## GAS6 (Growth arrest specific 6), Macaca mulatta

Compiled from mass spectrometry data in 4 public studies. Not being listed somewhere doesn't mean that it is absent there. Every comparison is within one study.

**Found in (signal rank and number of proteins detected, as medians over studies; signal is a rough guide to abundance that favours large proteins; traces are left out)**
- cerebrospinal fluid | rank 280 of 750 (1 study)
- seminal plasma | rank 930 of 1600 (1 study)
- pituitary gland | rank 3500 of 7200 (1 study)

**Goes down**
- albumin-depleted amniotic fluid from pregnant rhesus macaques; gestation day 135 vs day 85: 1.4-fold (n=7)